== ROHU_022866 – Spectrin beta chain, Labeo rohita ==

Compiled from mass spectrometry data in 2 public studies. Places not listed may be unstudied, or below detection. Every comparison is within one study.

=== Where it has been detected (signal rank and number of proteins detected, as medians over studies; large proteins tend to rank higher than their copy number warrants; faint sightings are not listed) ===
intestine	rank 240 of 2000 (1 study)
kidney	rank 170 of 820 (1 study)
kidney (Labeo rohita with Edwardsiella tarda)	rank 310 of 660 (1 study)